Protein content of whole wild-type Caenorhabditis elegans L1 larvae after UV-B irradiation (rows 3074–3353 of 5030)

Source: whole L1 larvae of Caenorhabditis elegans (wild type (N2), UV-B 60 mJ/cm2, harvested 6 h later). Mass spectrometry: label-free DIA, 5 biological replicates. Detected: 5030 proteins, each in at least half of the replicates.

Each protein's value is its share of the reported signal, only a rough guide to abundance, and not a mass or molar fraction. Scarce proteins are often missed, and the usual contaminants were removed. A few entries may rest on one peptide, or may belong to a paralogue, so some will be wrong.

| symbol | description | amount (ppm) |
| --- | --- | --- |
| cpin-1 | CyPIN (Guanine aminohydrolase) homolog | 32 |
| CELE_Y67H2A.10 | C2H2-type domain-containing protein | 32 |
| usp-50 | Ubiquitin Specific Protease | 32 |
| CELE_ZK154.5 | Flocculation protein FLO11-like | 31 |
| CELE_F35D11.5 | Cytochrome c oxidase assembly factor 3 | 31 |
| dod-22 | Downstream Of DAF-16 (Regulated by DAF-16) | 31 |
| egl-10 | Regulator of G-protein signaling egl-10 | 31 |
| CELE_Y38C1AA.9 | EGF-like domain-containing protein | 31 |
| lipl-7 | Lipase | 31 |
| col-125 | COLlagen | 31 |
| CELE_F26A1.1 | Non-structural maintenance of chromosomes element 4 | 31 |
| CELE_T01D3.3 | Thyroglobulin type-1 domain-containing protein | 31 |
| dnj-27 | DNaJ domain (Prokaryotic heat shock protein) | 31 |
| tag-304 | CTLH domain-containing protein | 31 |
| CELE_Y55B1AR.2 | Flocculation protein FLO11 | 31 |
| pdp-1 | Pyruvate Dehydrogenase Phosphatase homolog | 31 |
| C44H4.4 | Chorein N-terminal domain-containing protein | 31 |
| cyld-1 | CYLinDromatosis (Human disease gene) homolog | 31 |
| taf-11.1 | TAF (TBP-associated transcription factor) family | 31 |
| CELE_F10G7.10 | Uncharacterized protein | 31 |
| C34D10.2 | C3H1-type domain-containing protein | 31 |
| mcm-4 | DNA replication licensing factor mcm-4 | 31 |
| CELE_R05D8.9 | DeHydrogenases, Short chain | 31 |
| taf-4 | Transcription initiation factor TFIID subunit 4 | 31 |
| klp-19 | Kinesin-like protein klp-19 | 31 |
| mrps-33 | Mitochondrial Ribosomal Protein, Small | 31 |
| CELE_F58E6.13 | EGF-like domain-containing protein | 31 |
| ugt-16 | UDP-glucuronosyltransferase | 31 |
| gfi-2 | GEI-4 (Four) Interacting protein | 31 |
| rfc-3 | RFC (DNA replication factor) family | 31 |
| CELE_Y38C1AA.1 | Phospholipid/glycerol acyltransferase domain-containing protein | 31 |
| hum-7 | Heavy chain, Unconventional Myosin | 31 |
| bca-2 | Carbonic anhydrase | 31 |
| scm-1 | Secretory carrier-associated membrane protein | 31 |
| C27H5.2 | TAR DNA-binding protein 43 N-terminal domain-containing protein | 31 |
| taf-12 | Transcription initiation factor TFIID subunit 12 | 31 |
| glo-1 | Gut granule LOss | 31 |
| acy-1 | Adenylyl CYclase | 31 |
| CELE_T24H10.4 | Transmembrane protein 53 | 31 |
| egl-27 | Egg-laying defective protein 27 | 31 |
| CELE_Y73F8A.24 | General transcription factor IIH subunit 4 | 31 |
| tag-296 | Uncharacterized protein | 31 |
| CELE_F11A5.9 | Major facilitator superfamily (MFS) profile domain-containing protein | 31 |
| ppgn-1 | ParaPleGiN AAA protease family | 31 |
| C25H3.3 | Acyl-coenzyme A thioesterase 13 | 30 |
| C13B7.6 | Uncharacterized protein | 30 |
| faah-2 | Fatty Acid Amide Hydrolase homolog | 30 |
| CELE_F53C11.5 | Zf-C3H1 domain-containing protein | 30 |
| fbxa-14 | F-box A protein | 30 |
| immp-1 | Inner Mitochondrial Membrane Protease | 30 |
| CELE_VC5.2 | Laminin EGF-like domain-containing protein | 30 |
| brf-1 | BRF (Transcription factor) homolog | 30 |
| CELE_F14D7.12 | ACB domain-containing protein | 30 |
| CELE_T05F1.9 | F-box associated domain-containing protein | 30 |
| CELE_T26A5.6 | UDENN domain-containing protein | 30 |
| rpc-25 | RNA Polymerase, Class III (C) | 30 |
| CELE_Y67D8C.3 | Inappropriate Vulval cell Proliferation Homolog | 30 |
| CELE_Y40B1B.7 | Coiled-coil domain-containing protein 86 | 30 |
| smp-1 | Semaphorin-1A | 30 |
| clr-1 | Receptor-type tyrosine-protein phosphatase | 30 |
| CELE_Y57G11C.43 | Protein KTI12 homolog | 30 |
| CELE_Y47H9C.8 | NACHT_N domain-containing protein | 30 |
| CELE_F09C8.2 | C3H1-type domain-containing protein | 30 |
| tatn-1 | Tyrosine aminotransferase | 30 |
| tbc-1 | TBC (Tre-2/Bub2/Cdc16) domain family | 30 |
| CELE_T20F7.1 | C2H2-type domain-containing protein | 30 |
| obr-2 | Oxysterol-binding protein | 30 |
| CELE_R119.2 | Aminopeptidase P N-terminal domain-containing protein | 30 |
| tat-6 | Phospholipid-transporting ATPase | 30 |
| CELE_D2096.9 | Neuropeptide-Like Protein | 30 |
| CELE_Y53F4B.18 | Amidase domain-containing protein | 30 |
| CELE_Y48G8AL.15 | nucleoside-diphosphate kinase | 30 |
| comt-4 | Catechol-O-MethylTransferase family | 30 |
| mif-2 | MIF-like protein mif-2 | 30 |
| CELE_Y38C1AA.12 | INTaKe | 30 |
| CELE_Y48C3A.20 | tRNA pseudouridine(55) synthase | 30 |
| clec-62 | C-type LECtin | 30 |
| CELE_Y39B6A.1 | Histidine-rich glycoprotein-like | 30 |
| catp-5 | Cation-transporting ATPase catp-5 | 30 |
| C05C8.7 | mannose-6-phosphate isomerase | 30 |
| hut-1 | Yeast Homolog UDP-Gal Transporter | 30 |
| CELE_Y71F9B.9 | 3-hydroxyacyl-CoA dehydrogenase | 30 |
| bgal-1 | Beta-galactosidase | 29 |
| CELE_H24K24.2 | DUF2428 domain-containing protein | 29 |
| set-10 | SET (Trithorax/polycomb) domain containing | 29 |
| C40H1.7 | Fungal lipase-type domain-containing protein | 29 |
| C24H11.5 | Gem-associated protein 7 | 29 |
| trpp-5 | TRansport Protein Particle | 29 |
| bmk-1 | Kinesin-like protein | 29 |
| ech-3 | Enoyl-CoA Hydratase | 29 |
| C26C6.9 | GOLD domain-containing protein | 29 |
| tgn-38 | Trans-Golgi Network protein homolog | 29 |
| CELE_H04D03.3 | ECm29 Proteasome adaptor and Scaffold | 29 |
| pho-7 | Intestinal acid PHOsphatase | 29 |
| CELE_T12A2.1 | Uncharacterized protein | 29 |
| vha-7 | V-type proton ATPase 116 kDa subunit a 4 | 29 |
| agt-1 | AlkylGuanine DNA alkylTransferase | 29 |
| CELE_F42F12.4 | 1,2-dihydroxy-3-keto-5-methylthiopentene dioxygenase | 29 |
| CELE_F59F3.6 | Potassium channel tetramerisation-type BTB domain-containing protein | 29 |
| denn-4 | DENN domain type RAB GEF | 29 |
| CELE_F40F12.9 | CCHC-type domain-containing protein | 29 |
| CELE_Y94H6A.3 | PRP16 | 29 |
| CELE_Y38E10A.24 | Complex I-B12 | 29 |
| CELE_T14B4.3 | VWFA domain-containing protein | 29 |
| CELE_F09E5.11 | Transmembrane protein 199 | 29 |
| yars-2 | Tyrosine--tRNA ligase | 29 |
| zyg-8 | Serine/threonine-protein kinase zyg-8 | 29 |
| B0432.10 | Lant_dehydr_C domain-containing protein | 29 |
| CELE_F19B10.1 | FAM192A_Fyv6_N domain-containing protein | 29 |
| C30B5.4 | RRM domain-containing protein | 29 |
| CELE_F22G12.5 | PH domain-containing protein | 29 |
| exoc-7 | EXOCyst component | 29 |
| vhp-1 | Tyrosine-protein phosphatase vhp-1 | 29 |
| B0457.2 | Glycine-rich protein | 29 |
| CELE_Y18H1A.4 | Histidine phosphatase family protein | 29 |
| met-1 | Histone-lysine N-methyltransferase | 29 |
| CELE_F20G2.3 | CRAL-TRIO domain-containing protein | 29 |
| CELE_Y9C9A.8 | F-box domain-containing protein | 29 |
| CELE_T10E9.3 | DOMON domain-containing protein | 29 |
| tag-307 | ApaG domain-containing protein | 29 |
| gfl-1 | YEATS domain-containing protein | 29 |
| C55A1.6 | DUF148 domain-containing protein | 29 |
| idi-1 | Isopentenyl Diphosphate Isomerase | 29 |
| inst-1 | INtegrator complex SubuniT 1 homolog | 29 |
| cutl-8 | CUTiclin-Like | 29 |
| tir-1 | NAD(+) hydrolase tir-1 | 29 |
| ugt-13 | UDP-GlucuronosylTransferase | 28 |
| icp-1 | InCenP homolog | 28 |
| CELE_Y39A3CL.4 | TLDc domain-containing protein | 28 |
| magu-2 | MAGUK family | 28 |
| CELE_F33A8.6 | PPM-type phosphatase domain-containing protein | 28 |
| C14B1.3 | F-box domain-containing protein | 28 |
| CELE_Y51A2D.7 | Integrator complex subunit 5 | 28 |
| C27A7.5 | asparaginase | 28 |
| CELE_F44E2.10 | Malectin domain-containing protein | 28 |
| tbc-3 | TBC (Tre-2/Bub2/Cdc16) domain family | 28 |
| faah-4 | Monoglyceride lipase faah-4 | 28 |
| CELE_F48E8.4 | MRH domain-containing protein | 28 |
| ugt-33 | UDP-GlucuronosylTransferase | 28 |
| aat-9 | Amino Acid Transporter | 28 |
| CELE_R05A10.2 | Secreted phosphoprotein 1 | 28 |
| oac-14 | O-ACyltransferase homolog | 28 |
| CELE_Y75B8A.8 | ARC105/Med15 mediator subunit C-terminal domain-containing protein | 28 |
| CELE_T28D6.3 | Cystatin domain-containing protein | 28 |
| lig-4 | DNA ligase IV | 28 |
| pid-3 | Protein pid-3 | 28 |
| ced-2 | Cell death abnormality protein 2 | 28 |
| vap-1 | Venom allergen-like protein | 28 |
| cyp-37a1 | CYtochrome P450 family | 28 |
| rgs-7 | Regulator of G-protein signaling rgs-7 | 28 |
| CELE_R10D12.13 | CCD97-like C-terminal domain-containing protein | 28 |
| CELE_D2023.6 | ABC1 atypical kinase-like domain-containing protein | 28 |
| CELE_R05D11.9 | Sphingomyelin phosphodiesterase 4 | 28 |
| faah-6 | Fatty Acid Amide Hydrolase homolog | 28 |
| CELE_F13B12.6 | SH2 domain-containing protein | 28 |
| CELE_T16G12.6 | Exportin-T | 28 |
| exc-5 | Putative GDP-GTP exchange factor | 28 |
| mtk-1 | MTK1/MEKK4 homolog | 28 |
| acp-5 | ACid Phosphatase family | 28 |
| lin-45 | Raf homolog serine/threonine-protein kinase | 28 |
| vav-1 | Protein vav-1 | 28 |
| CELE_Y37E11AM.3 | 3-dehydrosphinganine reductase | 28 |
| hpo-5 | GPI transamidase component PIG-S | 28 |
| CELE_Y105E8A.8 | WD_REPEATS_REGION domain-containing protein | 28 |
| skr-5 | SKp1 Related (Ubiquitin ligase complex component) | 28 |
| CELE_Y20F4.4 | C2H2-type domain-containing protein | 28 |
| fmo-5 | Flavin-containing monooxygenase | 28 |
| CELE_Y43F4B.10 | Nucleus | 28 |
| cyp-33c7 | CYtochrome P450 family | 27 |
| hpo-10 | SAC3/GANP/THP3 conserved domain-containing protein | 27 |
| asp-8 | ASpartyl Protease | 27 |
| lron-8 | ELRR (Extracellular Leucine-Rich Repeat) ONly | 27 |
| CELE_T06D4.1 | Type I restriction endonuclease subunit R | 27 |
| C14B9.8 | Probable phosphorylase b kinase regulatory subunit alpha | 27 |
| irg-2 | Protein irg-2 | 27 |
| CELE_F29B9.8 | Serpentine Receptor, class T | 27 |
| gro-1 | tRNA isopentenyl transferase | 27 |
| CELE_Y45F3A.9 | rRNA methyltransferase 1, mitochondrial | 27 |
| pqn-60 | Prion-like-(Q/N-rich)-domain-bearing protein | 27 |
| C16A11.2 | CCDC93 N-terminal domain-containing protein | 27 |
| acs-7 | Acyl-CoA synthetase 7 | 27 |
| cdf-2 | Cation Diffusion Facilitator family | 27 |
| atic-1 | 5-Aminoimidazole-4-carboxamide ribonucleotide formylTransferase/IMP Cyclohydrolase homolog | 27 |
| tbcc-1 | TuBulin folding Cofactor C homolog | 27 |
| taf-3 | TAF (TBP-associated transcription factor) family | 27 |
| poml-3 | PON (Paraoxonase) and MEC-6 Like | 27 |
| aat-1 | Amino Acid Transporter | 27 |
| pqn-21 | Prion-like-(Q/N-rich)-domain-bearing protein | 27 |
| CELE_Y47G6A.5 | Tyrosine-protein kinase | 27 |
| CELE_W02H5.8 | Triokinase/FMN cyclase | 27 |
| kgb-2 | Mitogen-activated protein kinase | 27 |
| ram-2 | Nematode cuticle collagen N-terminal domain-containing protein | 27 |
| vha-4 | V-type proton ATPase 21 kDa proteolipid subunit c'' | 27 |
| cgp-1 | Caenorhabditis GTP-binding Protein | 27 |
| CELE_T23B12.11 | TransThyretin-Related family domain | 27 |
| nars-2 | Asparaginyl(N) Amino-acyl tRNA Synthetase | 27 |
| gpx-6 | Glutathione peroxidase | 27 |
| CELE_F58H1.7 | Prohormone-4 | 27 |
| C23H3.2 | DUF3810 domain-containing protein | 27 |
| CELE_Y49E10.4 | protein disulfide-isomerase | 27 |
| CELE_Y32B12B.2 | F-box domain-containing protein | 27 |
| ubc-15 | UBiquitin Conjugating enzyme | 27 |
| CELE_R166.2 | Cleft lip and palate transmembrane protein 1 homolog | 27 |
| CELE_F14H3.4 | Uncharacterized protein | 27 |
| CELE_Y4C6B.7 | Activin_recp domain-containing protein | 27 |
| B0432.7 | CIP2A N-terminal domain-containing protein | 27 |
| CELE_K07E3.2 | Non-specific serine/threonine protein kinase | 27 |
| pqn-53 | Prion-like-(Q/N-rich)-domain-bearing protein | 27 |
| C54D10.3 | ShKT domain-containing protein | 27 |
| CELE_W02D9.2 | Protein YIPF | 27 |
| tre-1 | Trehalase | 27 |
| nlp-52 | Neuropeptide-Like Protein | 27 |
| CELE_ZK524.4 | SNF-related serine/threonine-protein kinase | 27 |
| CELE_Y105E8B.9 | Beta-glucuronidase | 27 |
| wdr-20 | WD repeat-containing protein 20 homolog | 27 |
| rad-50 | DNA repair protein rad-50 | 27 |
| CELE_F42C5.4 | RING-type domain-containing protein | 27 |
| rga-1 | Rho GTPase Activating protein | 27 |
| ttr-37 | TransThyretin-Related family domain | 27 |
| CELE_F49C12.7 | CHK kinase-like domain-containing protein | 27 |
| CELE_F32D8.4 | PIH1 N-terminal domain-containing protein | 26 |
| hcp-6 | Condensin-2 complex subunit hcp-6 | 26 |
| calu-2 | CALUmenin (Calcium-binding protein) homolog | 26 |
| gtl-1 | GTL-1 | 26 |
| aph-2 | Nicastrin | 26 |
| dhs-15 | DeHydrogenases, Short chain | 26 |
| CELE_T22B7.4 | SGF29 C-terminal domain-containing protein | 26 |
| T07F12.1 | Steroid-phosphate phosphatase | 26 |
| CELE_F23F1.5 | Snurportin-1 | 26 |
| CELE_R02D5.3 | Ground-like domain-containing protein | 26 |
| rfc-1 | RFC (DNA replication factor) family | 26 |
| fcho-1 | FCH domain Only (FCH stands for Fes/CIP4 homology domain) | 26 |
| emc-3 | ER membrane protein complex subunit 3 | 26 |
| mms-19 | Yeast MMS related | 26 |
| CELE_F40F9.10 | tRNA(Phe) (4-demethylwyosine(37)-C(7)) aminocarboxypropyltransferase | 26 |
| CELE_T28B4.1 | F-box domain-containing protein | 26 |
| amx-2 | AMine oXidase family | 26 |
| CELE_Y71H2AM.9 | Proton-coupled zinc antiporter SLC30A9, mitochondrial | 26 |
| CELE_T24B8.2 | Charged multivesicular body protein 7 | 26 |
| CELE_F19F10.12 | Beta-Casp domain-containing protein | 26 |
| CELE_F48A9.1 | Uncharacterized protein | 26 |
| CELE_M153.4 | C2HC/C3H-type domain-containing protein | 26 |
| clec-52 | C-type LECtin | 26 |
| CELE_F07A11.4 | Ubiquitin carboxyl-terminal hydrolase | 26 |
| CELE_F55B11.4 | UPAR/Ly6 domain-containing protein | 26 |
| CELE_F25H2.6 | Ceramide transfer protein | 26 |
| CELE_F33A8.4 | CTCHY-type domain-containing protein | 26 |
| ugt-54 | UDP-GlucuronosylTransferase | 26 |
| C05G5.2 | WASH complex subunit FAM21 | 26 |
| C24B5.4 | DUF1907 domain-containing protein | 26 |
| CELE_F23F1.10 | Reverse transcriptase domain-containing protein | 26 |
| CELE_Y62E10A.13 | Phosphoserine phosphatase | 26 |
| CELE_M04C9.3 | Pyroglutamyl-peptidase 1 | 26 |
| ddo-1 | D-aspartate oxidase 1 | 26 |
| impk-1 | Kinase | 26 |
| ate-1 | Arginyl-tRNA--protein transferase 1 | 26 |
| CELE_F26F4.12 | ANK_REP_REGION domain-containing protein | 26 |
| magu-1 | MAGUK family | 26 |
| C23H5.8 | Reelin domain-containing protein | 26 |
| ugt-46 | Putative UDP-glucuronosyltransferase ugt-46 | 26 |
| soap-1 | Sorting Of Apical Proteins | 26 |
| daf-4 | Cell surface receptor daf-4 | 26 |
| C04E12.4 | PAW domain-containing protein | 25 |
| CELE_ZK1010.2 | DUF155 domain-containing protein | 25 |
| ntl-11 | NOT-Like (Yeast CCR4/NOT complex component) | 25 |
| CELE_F55C10.5 | Protein phosphatase 1 regulatory subunit 14B | 25 |
| mrps-12 | Mitochondrial Ribosomal Protein, Small | 25 |
| CELE_T11G6.5 | DBH-like monooxygenase protein 1 | 25 |
| CELE_K11G9.1 | Carboxylic ester hydrolase | 25 |
| C46E1.3 | IRG-type G domain-containing protein | 25 |
| tag-322 | Uncharacterized protein | 25 |
| mif-1 | MIF (Macrophage migration Inhibitory Factor) related | 25 |
| ekl-1 | Tudor domain-containing protein | 25 |
| sao-1 | Suppressor of aph-1 | 25 |
| sql-1 | Suppressor of gpa-3QL dye-filling defect | 25 |
| C53B7.3 | DUF7107 domain-containing protein | 25 |
| dhhc-8 | Palmitoyltransferase | 25 |
| dgk-5 | Putative diacylglycerol kinase K06A1.6 | 25 |
| CELE_F53H1.3 | UDENN domain-containing protein | 25 |
| smn-1 | SMN (Human Survival Motor Neuron gene) homolog | 25 |